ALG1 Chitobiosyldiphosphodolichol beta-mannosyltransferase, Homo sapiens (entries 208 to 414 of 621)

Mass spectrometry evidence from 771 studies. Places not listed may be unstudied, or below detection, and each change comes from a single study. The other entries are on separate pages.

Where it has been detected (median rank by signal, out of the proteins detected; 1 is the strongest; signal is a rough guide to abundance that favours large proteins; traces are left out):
MIA PaCa-2 cells [rank 2900 of 6800 (5 studies, 2800 to 3700)]
mature monocyte-derived dendritic cells [rank 2200 of 3800 (1 study)]
HEK293A cells [rank 2300 of 4400 (1 study)]
LNCaP cells [rank 2800 of 6300 (5 studies, 1700 to 3400)]
WM239A cells [rank 3000 of 7200 (1 study)]
fibroblasts [rank 2700 of 6000 (4 studies, 2100 to 3400)]
breast tumor [rank 2400 of 4600 (5 studies, 2200 to 3300)]
pancreatic neuroendocrine neoplasm [rank 2900 of 7000 (1 study)]
monocyte-derived mature dendritic cells [rank 2200 of 3900 (1 study)]
HEK293 cells [rank 3000 of 7100 (31 studies, middle half 2600 to 3700)]
MRC-5 cells (Homo sapiens with Simian adenovirus Y25 with Severe acute respiratory syndrome coronavirus 2) [rank 2700 of 5900 (1 study)]
OCI-AML3 cells [rank 2300 of 4300 (3 studies, 2100 to 2800)]
aortic smooth muscle cells [rank 2600 of 5300 (1 study)]
coronary artery smooth muscle cells [rank 2200 of 3800 (1 study)]
GAMG cells [rank 3000 of 7000 (2 studies, 2500 to 3500)]
mature monocyte-derived dendritic cells (Homo sapiens with human herpesvirus 1) [rank 2200 of 3800 (1 study)]
monocytes [rank 1900 of 2800 (1 study)]
HPAC cells [rank 2800 of 6100 (1 study)]
MCF-7 cells [rank 3000 of 6700 (16 studies, middle half 2600 to 3500)]
leukemic stem/progenitor cells [rank 3200 of 7800 (1 study)]
THP-1 cells [rank 2800 of 5900 (11 studies, middle half 2500 to 3400)]
pelvis [rank 2700 of 5400 (1 study)]
H4 cells [rank 2600 of 5100 (1 study)]
AML cells [rank 2800 of 5800 (4 studies, 2500 to 2900)]
adipocytes [rank 2200 of 3700 (2 studies, 2000 to 2400)]
A549 cells [rank 2900 of 6500 (23 studies, middle half 2300 to 3400)]
dermal fibroblasts [rank 2800 of 5800 (7 studies, 1100 to 3500)]
SD-1 cells [rank 2800 of 5700 (1 study)]
LGG275 astrocytoma cells [rank 2700 of 5300 (1 study)]
UPMM3 cells [rank 2100 of 3200 (1 study)]
NCI-H2030 cells [rank 2700 of 5600 (2 studies, 2400 to 3100)]
kidney endothelial cells [rank 3400 of 8500 (1 study)]
T-REx-293 cells [rank 3100 of 7100 (2 studies, 2900 to 3300)]
KYSE-270 cells [rank 3300 of 8300 (1 study)]
NB1 cells [rank 3400 of 8300 (2 studies, 2700 to 4000)]
MV4-11 cells [rank 2900 of 6300 (6 studies, 2500 to 3600)]
cerebral organoids [rank 3000 of 6500 (4 studies, 1300 to 3800)]
H460 cells [rank 3000 of 6500 (1 study)]
transplanted colon organoids [rank 2500 of 4700 (1 study)]
CD34+ bone marrow cells [rank 2400 of 4100 (1 study)]
neuroblastoma cells [rank 2300 of 3800 (1 study)]
skull bone marrow [rank 2400 of 4300 (1 study)]
bone marrow mesenchymal stromal cells [rank 2600 of 4800 (2 studies, 2500 to 2700)]
lung adenocarcinoma cells [rank 3100 of 7100 (2 studies, 2900 to 3400)]
SUM159PT cells [rank 2800 of 5600 (4 studies, 2100 to 3500)]
peripheral blood mononuclear cells [rank 3000 of 6300 (3 studies, 2800 to 3900)]
HFF-1 cells [rank 3200 of 7200 (2 studies, 3100 to 3300)]
SW1990 cells [rank 3100 of 7000 (1 study)]
craniopharyngioma [rank 2300 of 3600 (1 study)]
H1299 cells [rank 3300 of 7500 (2 studies, 2600 to 3900)]
MOLT-4 cells [rank 2900 of 6100 (1 study)]
HCT116 cells [rank 3000 of 6500 (20 studies, middle half 2600 to 3600)]
Mono-Mac-6 cells [rank 2900 of 6000 (1 study)]
HAP1 cells [rank 3200 of 7200 (8 studies, middle half 3100 to 3400)]
skin fibroblasts [rank 2500 of 4500 (6 studies, 1900 to 3600)]
dermal lymphatic endothelial cells [rank 2600 of 4600 (1 study)]
tumor pericytes [rank 2800 of 5600 (1 study)]
LM2 cells [rank 3200 of 7400 (1 study)]
pancreatic tumor epithelium [rank 2100 of 3200 (1 study)]
Ishikawa cells [rank 2800 of 5400 (2 studies, 2200 to 3300)]
liver endothelial cells [rank 3500 of 8400 (1 study)]
jejunal mucosa [rank 3000 of 6400 (1 study)]
monocyte-derived mature dendritic cells (Homo sapiens with Human alphaherpesvirus 1) [rank 2400 of 3900 (1 study)]
A375R cells [rank 2900 of 5600 (1 study)]
DAOY cells [rank 3200 of 7000 (1 study)]
intestinal organoid monolayers (Homo sapiens with microbial community) [rank 3000 of 6300 (1 study)]
SIG-M5 cells [rank 2900 of 5800 (1 study)]
embryonic stem cells [rank 3200 of 7200 (5 studies, 1900 to 3600)]
MUTZ-3 cells [rank 2500 of 4200 (1 study)]
cardiac endothelial cells [rank 3500 of 8400 (1 study)]
Capan-2 cells [rank 2700 of 4900 (1 study)]
MRC-5 cells [rank 2600 of 4700 (2 studies, 2400 to 2800)]
brain [rank 3000 of 6300 (1 study)]
HT-29 cells [rank 3300 of 7500 (5 studies, 1200 to 3400)]
aortic endothelial cells [rank 3000 of 6100 (2 studies, 2300 to 3700)]
A549 cells (Homo sapiens with Simian adenovirus Y25 with Severe acute respiratory syndrome coronavirus 2) [rank 3100 of 6400 (1 study)]
iPSC-derived retinal pigment epithelium [rank 3400 of 7600 (1 study)]
SCaBER cells [rank 2800 of 5400 (1 study)]
OCI-AML2 cells [rank 3000 of 6100 (1 study)]
lung endothelial cells [rank 3600 of 8500 (1 study)]
lung microvascular endothelial cells [rank 2600 of 4600 (1 study)]
platelets [rank 2400 of 3800 (2 studies)]
PNT1A cells [rank 2800 of 5300 (1 study)]
Hs 578T cells [rank 3000 of 5800 (1 study)]
A549-ACE2 cells (Homo sapiens with Severe acute respiratory syndrome-related coronavirus) [rank 3000 of 5700 (1 study)]
umbilical vein endothelial cells [rank 3000 of 5900 (3 studies, 2400 to 3400)]
bronchoalveolar lavage fluid [rank 2700 of 4600 (1 study)]
MDA-MB-231 cells [rank 2900 of 5300 (18 studies, middle half 2200 to 3400)]
AC16 cells (Homo sapiens with Severe acute respiratory syndrome coronavirus 2) [rank 2600 of 4400 (1 study)]
KG-1 cells [rank 3100 of 6000 (1 study)]
endothelial cells [rank 2600 of 4300 (1 study)]
HCT-15 cells [rank 2900 of 5400 (1 study)]
low-grade serous ovarian carcinoma cell lines [rank 2900 of 5500 (1 study)]
hepatocytes [rank 2800 of 5100 (3 studies)]
K029A cells [rank 3200 of 6600 (1 study)]
T24 cells [rank 3000 of 5700 (3 studies, 2100 to 4400)]
Caco-2 cells [rank 2900 of 5200 (5 studies, 1700 to 3600)]
HFF-1 cells (Homo sapiens with Human betaherpesvirus 5) [rank 2800 of 5100 (1 study)]
hTERT RPE-1 cells [rank 3500 of 7800 (2 studies, 3100 to 3900)]
fibroblasts (Homo sapiens with human cytomegalovirus) [rank 3200 of 6600 (1 study)]
iPSC-derived neural cells [rank 3600 of 8300 (1 study)]
blood [rank 2300 of 3400 (1 study)]
urothelial tumor cells [rank 2400 of 3700 (1 study)]
22Rv1 cells [rank 3000 of 5600 (6 studies, 1800 to 3700)]
SKM-1 cells [rank 3100 of 6000 (1 study)]
RD cells [rank 3500 of 7700 (2 studies, 2600 to 4400)]
fibroblasts (Homo sapiens with Murine respirovirus) [rank 3400 of 7300 (1 study)]
MOLM-13 cells [rank 3500 of 7600 (2 studies, 3000 to 4000)]
ARPE-19 cells [rank 3300 of 6600 (2 studies, 2700 to 3900)]
PL-21 cells [rank 3100 of 5700 (1 study)]
urothelial tumoroids [rank 2500 of 3800 (1 study)]
D283 Med cells [rank 3900 of 9600 (1 study)]
iPSC-derived microglia [rank 3300 of 6700 (2 studies, 2900 to 3700)]
induced neurons [rank 3500 of 7600 (3 studies, 3300 to 4200)]
UT-7 cells [rank 3100 of 5900 (1 study)]
vertebra [rank 3100 of 5700 (1 study)]
OCI-AML5 cells [rank 3100 of 5900 (1 study)]
skin tumor [rank 3300 of 6500 (1 study)]
cardiac organoids [rank 3300 of 6600 (1 study)]
HEK293T cells [rank 3300 of 6400 (26 studies, middle half 2500 to 3900)]
MDA-MB-415 cells [rank 2600 of 4000 (1 study)]
GSC456 glioblastoma stem cells [rank 3400 of 7000 (1 study)]
SET-2 cells [rank 3200 of 5900 (1 study)]
TIG-3 cells [rank 3400 of 6700 (1 study)]
EOL-1 cells [rank 3100 of 5900 (1 study)]
NCI-H929 cells [rank 3800 of 8500 (1 study)]
BJ-5ta cells [rank 3300 of 6400 (1 study)]
KCNR cells [rank 3900 of 8700 (1 study)]
NB4 cells [rank 3200 of 6000 (1 study)]
osteoblasts [rank 3500 of 7100 (1 study)]
U1 cells (Homo sapiens with Human immunodeficiency virus 1) [rank 3300 of 6400 (1 study)]
kidney tubulointerstitium [rank 3400 of 6800 (1 study)]
monocyte-derived mature dendritic cells (Homo sapiens with Human alphaherpesvirus 2) [rank 2600 of 3900 (1 study)]
SaOS-2 cells [rank 3500 of 7000 (1 study)]
Mast97 cells [rank 3900 of 8700 (1 study)]
MDA-MB-468 cells [rank 3800 of 8200 (2 studies, 2300 to 5200)]
lymphoma cell lines [rank 4000 of 9100 (1 study)]
SiHa cells (Homo sapiens with Human papillomavirus type 16) [rank 2600 of 3900 (1 study)]
pancreatic duct-like organoids [rank 3000 of 5200 (2 studies, 2700 to 3200)]
Jurkat cells [rank 3400 of 6700 (10 studies, middle half 2300 to 3900)]
lung [rank 3900 of 8800 (3 studies, 3000 to 4900)]
iPSC-derived neuronal cells [rank 3700 of 7600 (1 study)]
DLD-1 cells [rank 3700 of 7800 (4 studies, 2400 to 4700)]
KG-1a cells [rank 3200 of 6000 (1 study)]
jejunal enterocytes [rank 3300 of 6200 (1 study)]
OECM-1 cells [rank 3400 of 6700 (1 study)]
cancer cell lines [rank 3500 of 6900 (2 studies, 2600 to 4400)]
mobilized peripheral blood CD34+ cells [rank 3800 of 8300 (1 study)]
SK-OV-3 cells [rank 2900 of 4800 (1 study)]
HFFF-TERT fibroblasts [rank 3500 of 6900 (2 studies, 3300 to 3600)]
coronary artery endothelial cells [rank 2900 of 4800 (1 study)]
A549-hACE2 cells [rank 3500 of 6700 (1 study)]
A-498 cells [rank 3600 of 7400 (1 study)]
HFFF-TERT fibroblasts (Homo sapiens with Vaccinia virus) [rank 3500 of 6900 (2 studies, 3300 to 3700)]
Ramos cells [rank 3500 of 6700 (2 studies, 3400 to 3500)]
HUVEC-CS cells [rank 3300 of 5900 (1 study)]
HPNE cells [rank 3000 of 4900 (1 study)]
endothelial colony forming cells [rank 3900 of 8300 (1 study)]
A549-hACE2 cells (Homo sapiens with Severe acute respiratory syndrome coronavirus 2) [rank 3500 of 6700 (1 study)]
MEL202 R625G-DEG cells [rank 3800 of 7900 (1 study)]
prefrontal cortex [rank 3900 of 8500 (1 study)]
DU145 cells [rank 3400 of 6200 (2 studies, 3100 to 3600)]
MEG-01 cells [rank 3600 of 7300 (2 studies, 3600 to 3700)]
AC16 cells [rank 3400 of 6500 (2 studies, 3200 to 3700)]
iPS cells [rank 2800 of 4300 (3 studies, 2000 to 3200)]
brain endothelial cells [rank 3900 of 8500 (1 study)]
liver [rank 3000 of 4900 (7 studies, 1400 to 4600)]
adrenal gland [rank 3600 of 6900 (2 studies, 2100 to 5100)]
Flp-In 293 cells [rank 3800 of 7700 (1 study)]
RS4;11 cells [rank 3300 of 5800 (1 study)]
skin [rank 3100 of 5000 (2 studies, 2400 to 3700)]
Caco-2 cells (Homo sapiens with Severe acute respiratory syndrome coronavirus 2) [rank 3100 of 5100 (4 studies, 2600 to 3300)]
HEL cells [rank 3200 of 5500 (1 study)]
LS180 cells [rank 4500 of 11000 (1 study)]
ovarian clear cell carcinoma cells [rank 3400 of 6100 (1 study)]
SEM cells [rank 3900 of 8100 (1 study)]
brain organoids (Homo sapiens with Oropouche virus) [rank 3200 of 5200 (1 study)]
U-937 cells [rank 3400 of 6100 (2 studies, 3100 to 3700)]
foreskin fibroblasts [rank 3700 of 7200 (1 study)]
Kasumi-1 cells [rank 3200 of 5200 (2 studies, 2900 to 3400)]
intracellular in epithelial cells (Pseudomonas aeruginosa with Homo sapiens) [rank 2900 of 4200 (1 study)]
iPSC-derived cardiomyocytes [rank 3600 of 6500 (3 studies, 2800 to 4300)]
white matter [rank 3700 of 6900 (1 study)]
skull [rank 3200 of 5100 (1 study)]
embryoid bodies [rank 3800 of 7200 (1 study)]
kidney cortex [rank 3500 of 6200 (1 study)]
Flp-In T-REx 293 cells [rank 4100 of 8300 (1 study)]
VCaP cells [rank 3500 of 6300 (2 studies, 2800 to 4300)]
K562 cells [rank 3600 of 6600 (14 studies, middle half 3000 to 4200)]
iPSC-derived myoblasts [rank 3400 of 5700 (1 study)]
QBI-293 cells [rank 3800 of 7000 (1 study)]
mesangial cells [rank 3700 of 6800 (1 study)]
bronchial epithelial cells (Homo sapiens with Severe acute respiratory syndrome-related coronavirus) [rank 3300 of 5400 (1 study)]
NCI-H660 cells [rank 4400 of 9500 (1 study)]
Ewing sarcoma cells [rank 3900 of 7300 (1 study)]
Ewing sarcoma xenograft tumors (Homo sapiens with Mus musculus) [rank 3400 of 5600 (1 study)]
bronchial epithelial cells [rank 3400 of 5500 (1 study)]
SH-SY5Y cells [rank 4100 of 8000 (10 studies, middle half 3500 to 4200)]
colorectal tumor [rank 3600 of 6100 (3 studies, 2600 to 3600)]
MAST109 cells [rank 4300 of 8700 (1 study)]
neural progenitor cells [rank 4000 of 7500 (2 studies, 3700 to 4200)]
blood neutrophils [rank 3100 of 4700 (2 studies, 2800 to 3500)]
RPMI-8226 cells [rank 3600 of 6200 (2 studies, 3400 to 3800)]
oral squamous cell carcinoma [rank 3100 of 4600 (1 study)]
JJN-3 cells [rank 4200 of 8400 (1 study)]
THP-1 macrophages [rank 3400 of 5500 (5 studies, 3100 to 4100)]
breast [rank 3900 of 7300 (1 study)]